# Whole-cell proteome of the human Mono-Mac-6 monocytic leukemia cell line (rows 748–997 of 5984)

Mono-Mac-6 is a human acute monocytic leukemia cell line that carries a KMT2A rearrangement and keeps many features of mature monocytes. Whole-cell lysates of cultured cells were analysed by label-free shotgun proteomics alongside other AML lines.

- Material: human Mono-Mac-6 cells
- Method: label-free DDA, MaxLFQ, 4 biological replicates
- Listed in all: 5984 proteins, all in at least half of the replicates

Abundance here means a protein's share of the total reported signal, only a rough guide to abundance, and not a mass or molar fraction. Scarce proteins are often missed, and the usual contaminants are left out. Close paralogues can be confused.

- DDX18 (ATP-dependent RNA helicase DDX18) [260 ppm]
- ANXA7 (Annexin A7) [260 ppm]
- ARHGEF1 (Rho guanine nucleotide exchange factor 1) [260 ppm]
- LETM1 (Mitochondrial proton/calcium exchanger protein) [260 ppm]
- MACF1 (Microtubule actin crosslinking factor 1) [260 ppm]
- PUF60 (Poly(U)-binding-splicing factor PUF60) [260 ppm]
- PGM1 (Phosphoglucomutase-1) [260 ppm]
- CD44 (CD44 antigen) [260 ppm]
- DNAJC3 (DnaJ homolog subfamily C member 3) [260 ppm]
- H3-3A (Histone H3.3) [260 ppm]
- UBAP2L (Ubiquitin-associated protein 2-like) [260 ppm]
- RBM25 (RNA-binding protein 25) [260 ppm]
- NME1 (Nucleoside diphosphate kinase A) [260 ppm]
- ATXN2L (Ataxin-2-like protein) [260 ppm]
- CNPY3 (Protein canopy homolog 3) [260 ppm]
- NACA (Nascent polypeptide-associated complex subunit alpha, muscle-specific form) [260 ppm]
- SNRPA (U1 small nuclear ribonucleoprotein A) [260 ppm]
- PSMA4 (Proteasome subunit alpha type-4) [260 ppm]
- EDF1 (Endothelial differentiation-related factor 1) [260 ppm]
- UCHL1 (Ubiquitin carboxyl-terminal hydrolase isozyme L1) [260 ppm]
- ZYX (Zyxin) [250 ppm]
- DTYMK (Thymidylate kinase) [250 ppm]
- GRK2 (Beta-adrenergic receptor kinase 1) [250 ppm]
- ATP5F1C (ATP synthase F(1) complex subunit gamma, mitochondrial) [250 ppm]
- CAPN1 (Calpain-1 catalytic subunit) [250 ppm]
- IARS2 (Isoleucine--tRNA ligase, mitochondrial) [250 ppm]
- USP7 (Ubiquitin carboxyl-terminal hydrolase 7) [250 ppm]
- BAZ1B (Tyrosine-protein kinase BAZ1B) [250 ppm]
- ANP32E (Acidic leucine-rich nuclear phosphoprotein 32 family member E) [250 ppm]
- RBM3 (RNA-binding protein 3) [250 ppm]
- NSFL1C (NSFL1 cofactor p47) [250 ppm]
- KCNAB2 (Voltage-gated potassium channel subunit beta-2) [250 ppm]
- RRM1 (Ribonucleoside-diphosphate reductase large subunit) [250 ppm]
- HDAC1 (Histone deacetylase 1) [250 ppm]
- MPO (Myeloperoxidase) [250 ppm]
- EIF1 (Eukaryotic translation initiation factor 1) [250 ppm]
- ETF1 (Eukaryotic peptide chain release factor subunit 1) [250 ppm]
- SF3A3 (Splicing factor 3A subunit 3) [250 ppm]
- SNRPA1 (U2 small nuclear ribonucleoprotein A') [250 ppm]
- ADSS2 (Adenylosuccinate synthetase isozyme 2) [250 ppm]
- SON (Protein SON) [250 ppm]
- PDHA1 (Pyruvate dehydrogenase E1 component subunit alpha, somatic form, mitochondrial) [250 ppm]
- OTUB1 (Ubiquitin thioesterase OTUB1) [250 ppm]
- ATP5PO (ATP synthase peripheral stalk subunit OSCP, mitochondrial) [250 ppm]
- SFXN1 (Sideroflexin-1) [250 ppm]
- PSMB8 (Proteasome subunit beta type-8) [250 ppm]
- SATB1 (DNA-binding protein SATB1) [250 ppm]
- XPO5 (Exportin-5) [250 ppm]
- H3-7 (Histone H3-7) [250 ppm]
- RAB2A (Ras-related protein Rab-2A) [250 ppm]
- WARS1 (Tryptophan--tRNA ligase, cytoplasmic) [250 ppm]
- CNPY2 (Protein canopy homolog 2) [250 ppm]
- TCOF1 (Treacle protein) [250 ppm]
- DHX30 (ATP-dependent RNA helicase DHX30) [250 ppm]
- RBM8A (RNA-binding protein 8A) [250 ppm]
- UBA6 (Ubiquitin-like modifier-activating enzyme 6) [240 ppm]
- TECR (Very-long-chain enoyl-CoA reductase) [240 ppm]
- DCTN1 (Dynactin subunit 1) [240 ppm]
- CTSB (Cathepsin B) [240 ppm]
- H2BC21/H2BC11/H2BC3/… (Histone H2B type 2-E) [240 ppm]
- UTRN (Utrophin) [240 ppm]
- FMNL1 (Formin-like protein 1) [240 ppm]
- PSIP1 (PC4 and SFRS1-interacting protein) [240 ppm]
- PRPF6 (Pre-mRNA-processing factor 6) [240 ppm]
- CDC5L (Cell division cycle 5-like protein) [240 ppm]
- HP1BP3 (Heterochromatin protein 1-binding protein 3) [240 ppm]
- SCAMP3 (Secretory carrier-associated membrane protein 3) [240 ppm]
- VRK1 (Serine/threonine-protein kinase VRK1) [240 ppm]
- ME2 (NAD-dependent malic enzyme, mitochondrial) [240 ppm]
- PECAM1 (Platelet endothelial cell adhesion molecule) [240 ppm]
- PSMD12 (26S proteasome non-ATPase regulatory subunit 12) [240 ppm]
- TARDBP (TAR DNA-binding protein 43) [240 ppm]
- TIMM44 (Mitochondrial import inner membrane translocase subunit TIM44) [240 ppm]
- DKC1 (H/ACA ribonucleoprotein complex subunit DKC1) [240 ppm]
- XPNPEP1 (Xaa-Pro aminopeptidase 1) [240 ppm]
- INPP5D (Phosphatidylinositol 3,4,5-trisphosphate 5-phosphatase 1) [240 ppm]
- PRPS1 (Ribose-phosphate pyrophosphokinase 1) [240 ppm]
- CORO7 (Coronin-7) [240 ppm]
- PDCD11 (Protein RRP5 homolog) [240 ppm]
- PAN3 (PAN2-PAN3 deadenylation complex subunit PAN3) [240 ppm]
- PLEK (Pleckstrin) [240 ppm]
- IDE (Insulin-degrading enzyme) [240 ppm]
- MTCH2 (Mitochondrial carrier homolog 2) [240 ppm]
- NAP1L4 (Nucleosome assembly protein 1-like 4) [240 ppm]
- ATP1B3 (Sodium/potassium-transporting ATPase subunit beta-3) [240 ppm]
- BAG6 (Large proline-rich protein BAG6) [240 ppm]
- FAU (Ubiquitin-like FUBI-ribosomal protein eS30 fusion protein) [240 ppm]
- DCTN2 (Dynactin subunit 2) [240 ppm]
- SEPTIN9 (Septin-9) [230 ppm]
- RPS28 (Small ribosomal subunit protein eS28) [230 ppm]
- PABPC4 (Polyadenylate-binding protein 4) [230 ppm]
- PSAP (Prosaposin) [230 ppm]
- STOML2 (Stomatin-like protein 2, mitochondrial) [230 ppm]
- SRPRB (Signal recognition particle receptor subunit beta) [230 ppm]
- SEC61A1 (Protein transport protein Sec61 subunit alpha isoform 1) [230 ppm]
- ARF4 (ADP-ribosylation factor 4) [230 ppm]
- MBNL1 (Muscleblind-like protein 1) [230 ppm]
- ACAA2 (3-ketoacyl-CoA thiolase, mitochondrial) [230 ppm]
- SYK (Tyrosine-protein kinase SYK) [230 ppm]
- RTCB (RNA-splicing ligase RtcB homolog) [230 ppm]
- SUB1 (Activated RNA polymerase II transcriptional coactivator p15) [230 ppm]
- RPL35 (Large ribosomal subunit protein uL29) [230 ppm]
- SF1 (Splicing factor 1) [230 ppm]
- UGP2 (UTP--glucose-1-phosphate uridylyltransferase) [230 ppm]
- NSUN2 (RNA cytosine C(5)-methyltransferase NSUN2) [230 ppm]
- LARP1 (La-related protein 1) [230 ppm]
- ELOC (Elongin-C) [230 ppm]
- PMPCA (Mitochondrial-processing peptidase subunit alpha) [230 ppm]
- MTREX (Exosome RNA helicase MTR4) [230 ppm]
- TOP2A (DNA topoisomerase 2-alpha) [230 ppm]
- HSD17B11 (Estradiol 17-beta-dehydrogenase 11) [230 ppm]
- RCSD1 (CapZ-interacting protein) [230 ppm]
- AGPS (Alkyldihydroxyacetonephosphate synthase, peroxisomal) [230 ppm]
- NAMPT (Nicotinamide phosphoribosyltransferase) [220 ppm]
- UHRF1 (E3 ubiquitin-protein ligase UHRF1) [220 ppm]
- U2SURP (U2 snRNP-associated SURP motif-containing protein) [220 ppm]
- PSPC1 (Paraspeckle component 1) [220 ppm]
- VPS13C (Intermembrane lipid transfer protein VPS13C) [220 ppm]
- EIF3H (Eukaryotic translation initiation factor 3 subunit H) [220 ppm]
- AKR7A2 (Aflatoxin B1 aldehyde reductase member 2) [220 ppm]
- SAFB (Scaffold attachment factor B1) [220 ppm]
- SSR1 (Translocon-associated protein subunit alpha) [220 ppm]
- PGLS (6-phosphogluconolactonase) [220 ppm]
- FUBP3 (Far upstream element-binding protein 3) [220 ppm]
- ACAT2 (Acetyl-CoA acetyltransferase, cytosolic) [220 ppm]
- PREP (Prolyl endopeptidase) [220 ppm]
- VBP1 (Prefoldin subunit 3) [220 ppm]
- CDK1 (Cyclin-dependent kinase 1) [220 ppm]
- ECPAS (Proteasome adapter and scaffold protein ECM29) [220 ppm]
- UBTF (Nucleolar transcription factor 1) [220 ppm]
- PABPN1/BCL2L2 (Polyadenylate-binding protein 2) [220 ppm]
- AIMP2 (Aminoacyl tRNA synthase complex-interacting multifunctional protein 2) [220 ppm]
- VPS35 (Vacuolar protein sorting-associated protein 35) [220 ppm]
- NUP205 (Nuclear pore complex protein Nup205) [220 ppm]
- PRPF40A (Pre-mRNA-processing factor 40 homolog A) [220 ppm]
- RPL36 (Large ribosomal subunit protein eL36) [220 ppm]
- MSH6 (DNA mismatch repair protein Msh6) [220 ppm]
- EIF4E (Eukaryotic translation initiation factor 4E) [220 ppm]
- RAB27A (Ras-related protein Rab-27A) [220 ppm]
- WDR11 (WD repeat-containing protein 11) [220 ppm]
- FAH (Fumarylacetoacetase) [220 ppm]
- PAFAH1B3 (Platelet-activating factor acetylhydrolase IB subunit alpha1) [220 ppm]
- RPL35A (Large ribosomal subunit protein eL33) [220 ppm]
- EIF3D (Eukaryotic translation initiation factor 3 subunit D) [220 ppm]
- NUP98 (Nuclear pore complex protein Nup98-Nup96) [220 ppm]
- PPP2CA (Serine/threonine-protein phosphatase 2A catalytic subunit alpha isoform) [220 ppm]
- RAVER1 (Ribonucleoprotein PTB-binding 1) [220 ppm]
- SNX3 (Sorting nexin-3) [220 ppm]
- TWF2 (Twinfilin-2) [220 ppm]
- SMARCA4 (SWI/SNF-related matrix-associated actin-dependent regulator of chromatin subfamily A member 4) [220 ppm]
- HEATR1 (HEAT repeat-containing protein 1) [220 ppm]
- KPNA1 (Importin subunit alpha-5) [210 ppm]
- FARSA (Phenylalanine--tRNA ligase alpha subunit) [210 ppm]
- FXR1 (RNA-binding protein FXR1) [210 ppm]
- TM9SF2 (Transmembrane 9 superfamily member 2) [210 ppm]
- EIF3K (Eukaryotic translation initiation factor 3 subunit K) [210 ppm]
- PRDX5 (Peroxiredoxin-5, mitochondrial) [210 ppm]
- CYC1 (Cytochrome c1, heme protein, mitochondrial) [210 ppm]
- HTATSF1 (17S U2 SnRNP complex component HTATSF1) [210 ppm]
- GFM1 (Elongation factor G, mitochondrial) [210 ppm]
- RBM39 (RNA-binding protein 39) [210 ppm]
- ABCF2 (ATP-binding cassette sub-family F member 2) [210 ppm]
- CA2 (Carbonic anhydrase 2) [210 ppm]
- MANF (Mesencephalic astrocyte-derived neurotrophic factor) [210 ppm]
- ZNF207 (BUB3-interacting and GLEBS motif-containing protein ZNF207) [210 ppm]
- UNC45A (Protein unc-45 homolog A) [210 ppm]
- RPS29 (Small ribosomal subunit protein uS14) [210 ppm]
- SQOR (Sulfide:quinone oxidoreductase, mitochondrial) [210 ppm]
- HSPA4L (Heat shock 70 kDa protein 4L) [210 ppm]
- ELOB (Elongin-B) [210 ppm]
- ANXA11 (Annexin A11) [210 ppm]
- SPAG9 (C-Jun-amino-terminal kinase-interacting protein 4) [210 ppm]
- DDX24 (ATP-dependent RNA helicase DDX24) [210 ppm]
- CCAR1 (Cell division cycle and apoptosis regulator protein 1) [210 ppm]
- HK1 (Hexokinase-1) [210 ppm]
- TPM4 (Tropomyosin alpha-4 chain) [210 ppm]
- CLINT1 (Clathrin interactor 1) [210 ppm]
- SLC3A2 (Amino acid transporter heavy chain SLC3A2) [210 ppm]
- SLC16A3 (Monocarboxylate transporter 4) [210 ppm]
- KPNA4 (Importin subunit alpha-3) [210 ppm]
- IGF2BP2 (Insulin-like growth factor 2 mRNA-binding protein 2) [200 ppm]
- PPP6R1 (Serine/threonine-protein phosphatase 6 regulatory subunit 1) [200 ppm]
- ATG3 (Ubiquitin-like-conjugating enzyme ATG3) [200 ppm]
- STT3B (Dolichyl-diphosphooligosaccharide--protein glycosyltransferase subunit STT3B) [200 ppm]
- LYAR (Cell growth-regulating nucleolar protein) [200 ppm]
- DIS3 (Exosome complex exonuclease RRP44) [200 ppm]
- CPT1A (Carnitine O-palmitoyltransferase 1, liver isoform) [200 ppm]
- RBM4 (RNA-binding protein 4) [200 ppm]
- APRT (Adenine phosphoribosyltransferase) [200 ppm]
- MARCKS (Myristoylated alanine-rich C-kinase substrate) [200 ppm]
- GMFG (Glia maturation factor gamma) [200 ppm]
- DLAT (Dihydrolipoyllysine-residue acetyltransferase component of pyruvate dehydrogenase complex, mitochondrial) [200 ppm]
- LYPLA1 (Acyl-protein thioesterase 1) [200 ppm]
- SLC25A5 (ADP/ATP translocase 2) [200 ppm]
- APOBR (Apolipoprotein B receptor) [200 ppm]
- PCYT2 (Ethanolamine-phosphate cytidylyltransferase) [200 ppm]
- HBS1L (HBS1-like protein) [200 ppm]
- RPS24 (Small ribosomal subunit protein eS24) [200 ppm]
- ESD (S-formylglutathione hydrolase) [200 ppm]
- GRHPR (Glyoxylate reductase/hydroxypyruvate reductase) [200 ppm]
- DLST (Dihydrolipoyllysine-residue succinyltransferase component of 2-oxoglutarate dehydrogenase complex, mitochondrial) [200 ppm]
- RAC1 (Ras-related C3 botulinum toxin substrate 1) [200 ppm]
- TMEM43 (Transmembrane protein 43) [200 ppm]
- MOGS (Mannosyl-oligosaccharide glucosidase) [200 ppm]
- ABRACL (Costars family protein ABRACL) [200 ppm]
- SART1 (U4/U6.U5 tri-snRNP-associated protein 1) [200 ppm]
- LRRC47 (Leucine-rich repeat-containing protein 47) [200 ppm]
- GOT2 (Aspartate aminotransferase, mitochondrial) [200 ppm]
- SUCLG2 (Succinate--CoA ligase [GDP-forming] subunit beta, mitochondrial) [200 ppm]
- PFAS (Phosphoribosylformylglycinamidine synthase) [200 ppm]
- CBX5 (Chromobox protein homolog 5) [200 ppm]
- TXNDC12 (Thioredoxin domain-containing protein 12) [200 ppm]
- SUGT1 (Protein SGT1 homolog) [200 ppm]
- PDHB (Pyruvate dehydrogenase E1 component subunit beta, mitochondrial) [200 ppm]
- PLPBP (Pyridoxal phosphate homeostasis protein) [200 ppm]
- PCNP (PEST proteolytic signal-containing nuclear protein) [200 ppm]
- ERO1A (ERO1-like protein alpha) [200 ppm]
- SSBP1 (Single-stranded DNA-binding protein, mitochondrial) [200 ppm]
- RPL36AL (Ribosomal protein eL42-like) [200 ppm]
- XRN2 (5'-3' exoribonuclease 2) [200 ppm]
- NUDT21 (Cleavage and polyadenylation specificity factor subunit 5) [190 ppm]
- SAR1A (Small COPII coat GTPase SAR1A) [190 ppm]
- CPSF6 (Cleavage and polyadenylation specificity factor subunit 6) [190 ppm]
- CSNK2A1/CSNK2A3 (Casein kinase II subunit alpha) [190 ppm]
- DNAJC7 (DnaJ homolog subfamily C member 7) [190 ppm]
- RAB32 (Ras-related protein Rab-32) [190 ppm]
- UMPS (Uridine 5'-monophosphate synthase) [190 ppm]
- TMOD3 (Tropomodulin-3) [190 ppm]
- TCERG1 (Transcription elongation regulator 1) [190 ppm]
- TRA2B (Transformer-2 protein homolog beta) [190 ppm]
- SNRPB2 (U2 small nuclear ribonucleoprotein B'') [190 ppm]
- DDT/DDTL (D-dopachrome decarboxylase) [190 ppm]
- AIMP1 (Aminoacyl tRNA synthase complex-interacting multifunctional protein 1) [190 ppm]
- SUCLG1 (Succinate--CoA ligase [ADP/GDP-forming] subunit alpha, mitochondrial) [190 ppm]
- DNM1L (Dynamin-1-like protein) [190 ppm]
- MYDGF (Myeloid-derived growth factor) [190 ppm]
- IPO9 (Importin-9) [190 ppm]
- TBRG4 (FAST kinase domain-containing protein 4) [190 ppm]
- OSTF1 (Osteoclast-stimulating factor 1) [190 ppm]
- ACADVL (Very long-chain specific acyl-CoA dehydrogenase, mitochondrial) [190 ppm]
- SNRNP40 (U5 small nuclear ribonucleoprotein 40 kDa protein) [190 ppm]
- JPT1 (Jupiter microtubule associated homolog 1) [190 ppm]
- SEC63 (Translocation protein SEC63 homolog) [190 ppm]
- EPB41L2 (Band 4.1-like protein 2) [190 ppm]
- SEPTIN6 (Septin-6) [190 ppm]
- ATP13A1 (Endoplasmic reticulum transmembrane helix translocase) [190 ppm]
- EDC4 (Enhancer of mRNA-decapping protein 4) [190 ppm]
- CTBP1 (C-terminal-binding protein 1) [190 ppm]
- CTSZ (Cathepsin Z) [190 ppm]
- TAF15 (TATA-binding protein-associated factor 2N) [190 ppm]